# At5g10950 Tudor/PWWP/MBT superfamily protein in Arabidopsis thaliana [AT5G10950]

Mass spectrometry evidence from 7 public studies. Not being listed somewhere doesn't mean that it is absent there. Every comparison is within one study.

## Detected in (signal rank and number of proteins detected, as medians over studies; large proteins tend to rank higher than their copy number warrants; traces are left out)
whole plant; #2300 of 10000 (1 study)
seedling; #2800 of 6300 (2 studies, 2700 to 2900)
seed; #3200 of 7800 (1 study)

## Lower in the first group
dry seeds of Arabidopsis thaliana | YFP-AFP2 overexpression vs dwa1 dwa2 double mutant, both in dwa1 dwa2 background | 2.4-fold (n=3)
whole seedlings of Arabidopsis thaliana Col-0 grown 3 days in the dark | 72 h white light vs 0 h (etiolated) | 11-fold (n=3)
whole seedlings of Arabidopsis thaliana Col-0 grown 3 days in the dark | 96 h white light vs 0 h (etiolated) | 45-fold (n=3)

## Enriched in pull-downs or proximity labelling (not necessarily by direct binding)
biotin-labelled streptavidin pull-downs from transgenic Arabidopsis thaliana seedlings expressing nuclear TurboID-YFP | histone H2B-TurboID pull-down vs nuclear TurboID-YFP control | 7.4-fold (n=3)